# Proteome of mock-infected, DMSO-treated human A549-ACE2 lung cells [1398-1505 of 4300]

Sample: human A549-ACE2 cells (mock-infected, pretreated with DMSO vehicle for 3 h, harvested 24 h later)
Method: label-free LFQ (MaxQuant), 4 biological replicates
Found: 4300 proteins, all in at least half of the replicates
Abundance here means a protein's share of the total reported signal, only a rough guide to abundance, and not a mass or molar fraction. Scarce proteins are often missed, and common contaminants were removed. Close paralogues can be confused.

Rank	Gene	Abundance (ppm)	Seen in
1398	LARP4	76	4/4
1399	ACBD5	76	4/4
1400	PRKAR1A	76	4/4
1401	ATP5PF	76	4/4
1402	GOLGA4	76	4/4
1403	TXNDC12	76	4/4
1404	SUPT5H	76	4/4
1405	RBM25	76	4/4
1406	AP1M1	76	4/4
1407	CUL1	76	4/4
1408	SF1	76	4/4
1409	CYC1	75	4/4
1410	DHX29	75	4/4
1411	CCDC47	75	4/4
1412	AGK	75	4/4
1413	ITGB5	75	4/4
1414	BROX	75	4/4
1415	SH3BGRL3	75	4/4
1416	ADA	75	4/4
1417	ITGA6	75	4/4
1418	MYO18A	75	4/4
1419	DHRS7	75	4/4
1420	DNM2	74	4/4
1421	CHMP4A	74	4/4
1422	NHERF1	74	4/4
1423	NTPCR	74	4/4
1424	TUBB6	74	4/4
1425	HEXA	74	4/4
1426	DYNLRB1	74	4/4
1427	CCDC124	74	4/4
1428	LUZP1	74	4/4
1429	SNX6	74	4/4
1430	PXN	74	4/4
1431	NT5C2	74	4/4
1432	CNP	74	4/4
1433	WDR12	74	4/4
1434	BAX	74	4/4
1435	ERMP1	74	4/4
1436	BAIAP2L1	74	4/4
1437	STT3B	74	4/4
1438	TIMM13	74	4/4
1439	FXR2	73	4/4
1440	RPAP3	73	4/4
1441	DDX54	73	4/4
1442	DPYSL3	73	4/4
1443	PSME3IP1	73	4/4
1444	SRXN1	73	4/4
1445	GET3	73	4/4
1446	KIF4A	73	4/4
1447	DHX57	73	3/4
1448	DDX18	73	4/4
1449	DNAJA3	73	4/4
1450	PSPH	73	4/4
1451	TMEM43	72	4/4
1452	HMOX2	72	4/4
1453	NPLOC4	72	4/4
1454	RFC4	72	4/4
1455	PRKAR2A	72	4/4
1456	PARN	72	4/4
1457	GNE	72	4/4
1458	DNMT1	72	4/4
1459	SCARB1	72	4/4
1460	CHMP2B	72	4/4
1461	PPIF	72	4/4
1462	RPA1	72	4/4
1463	PSPC1	72	4/4
1464	ERP44	71	4/4
1465	UBE2I	71	4/4
1466	SH3KBP1	71	4/4
1467	ABHD14B	71	4/4
1468	UBTF	71	4/4
1469	PTGES	71	4/4
1470	PHF5A	71	4/4
1471	CIT	71	4/4
1472	NDUFA9	71	4/4
1473	HLA-A	71	4/4
1474	FTH1	71	4/4
1475	UCHL5	70	4/4
1476	LGALS3BP	70	4/4
1477	MRPS25	70	4/4
1478	ZNF326	70	4/4
1479	PCK2	70	4/4
1480	WNK1	70	4/4
1481	COX7C	70	4/4
1482	USP39	70	4/4
1483	ARPC4	70	4/4
1484	HEBP1	70	4/4
1485	LRRC7	70	3/4
1486	CPD	69	4/4
1487	RBBP7	69	4/4
1488	COASY	69	4/4
1489	LARP4B	69	4/4
1490	MRPS22	69	4/4
1491	AP2M1	69	4/4
1492	ACTL6A	69	4/4
1493	PPP1R12A	69	4/4
1494	PLP2	69	3/4
1495	UFL1	69	4/4
1496	TIAL1	69	4/4
1497	PPP5C	69	4/4
1498	NUP88	69	4/4
1499	MRPS26	69	4/4
1500	UFD1	68	4/4
1501	RTN3	68	4/4
1502	EPS15L1	68	4/4
1503	PTRH2	68	4/4
1504	GDI1	68	4/4
1505	HINT2	68	4/4